**Itga7 (Integrin alpha-7), Rattus norvegicus [Q63258]**

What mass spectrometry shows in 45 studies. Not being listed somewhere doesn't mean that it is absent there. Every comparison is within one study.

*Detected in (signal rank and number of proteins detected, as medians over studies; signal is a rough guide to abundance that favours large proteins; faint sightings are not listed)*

• right ventricle — no. 360 of 3200 (2 studies, 120 to 600)
• left ventricle — no. 570 of 5400 (1 study)
• right atrium — no. 780 of 5700 (1 study)
• left atrium — no. 840 of 5600 (1 study)
• heart — no. 680 of 3100 (12 studies, middle half 550 to 770)
• cardiomyocytes — no. 810 of 3500 (4 studies, 700 to 1600)
• heart ventricle — no. 640 of 2100 (1 study)
• atrial cardiomyocytes — no. 1000 of 4400 (1 study)
• heart left ventricle — no. 920 of 3300 (4 studies, 390 to 1300)
• Sertoli cells — no. 1100 of 4400 (1 study)
• trigeminal ganglion — no. 1200 of 4800 (1 study)
• cardiomyocyte-neuron co-culture — no. 1000 of 2500 (1 study)
• skeletal muscle — no. 1200 of 2600 (2 studies)
• cardiac fibroblasts — no. 1300 of 2800 (1 study)
• cochlea — no. 1200 of 2000 (1 study)
• glomerulus — no. 2400 of 6200 (1 study)
• prostate — no. 2000 of 3900 (1 study)
• spinal cord — no. 2800 of 6600 (3 studies, 2700 to 3300)
• lateral septum — no. 2300 of 3800 (1 study)
• lung — no. 3200 of 7600 (2 studies, 3100 to 3300)
• bone marrow mesenchymal stromal cells — no. 3400 of 7300 (1 study)
• neurointermediate lobe of pituitary — no. 3700 of 7300 (2 studies, 2900 to 4500)
• hippocampus — no. 4300 of 8000 (3 studies, 3900 to 4400)
• kidney tubules — no. 3800 of 5900 (1 study)

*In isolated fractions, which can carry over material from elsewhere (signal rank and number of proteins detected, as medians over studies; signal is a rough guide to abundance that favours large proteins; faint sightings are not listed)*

• L6 myoblasts, membranes — no. 70 of 6200 (1 study)
• right ventricle, mitochondria — no. 470 of 2500 (1 study)

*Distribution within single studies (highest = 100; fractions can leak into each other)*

• left ventricle 100, right ventricle 91, right atrium 57, left atrium 47
• heart 100, skeletal muscle 31, brain 11, testis 3
• skeletal muscle 100, lung 23, kidney 14, testis 9
• microvascular fragment spheroids 100, angiotumoroids 17

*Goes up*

• angiotumoroid (tumor cells plus microvascular fragments) vs tumor cell spheroid, in angiotumoroids of primary rat breast tumor cells co-cultured with adipose-derived microvascular fragments in low-attachment culture vs spheroids of primary rat breast tumor cells grown in low-attachment culture: quantified only in Angiotumoroid (n=4)
• 1 day of differentiation vs undifferentiated myoblasts, in membrane-enriched fraction of rat L6 myoblast cell line differentiated into myotubes: 1.4x (n=3)

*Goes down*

• angiotumoroid (tumor cells plus microvascular fragments) vs microvascular fragment spheroid, in angiotumoroids of primary rat breast tumor cells co-cultured with adipose-derived microvascular fragments in low-attachment culture vs spheroids of rat adipose-derived microvascular fragments grown in low-attachment culture: 5.8x (n=4)

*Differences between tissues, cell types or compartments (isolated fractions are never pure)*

• cardiac fibroblasts vs cardiomyocytes, in Rattus norvegicus: 2.3x lower (n=3)
• tubules vs glomeruli, after ex vivo perifusion, in Rattus norvegicus: 3.8x lower (n=3)
• left atrium vs left ventricle, in heart tissue of rats: 2.1x lower (n=3)
• right atrium vs right ventricle, in heart tissue of rats: 1.6x lower (n=3)
• skeletal muscle vs heart, in Rattus norvegicus: 2.5x lower (n=8, technical repeats)
• leg muscle vs kidney, in Rattus norvegicus: 7.6x higher (n=4)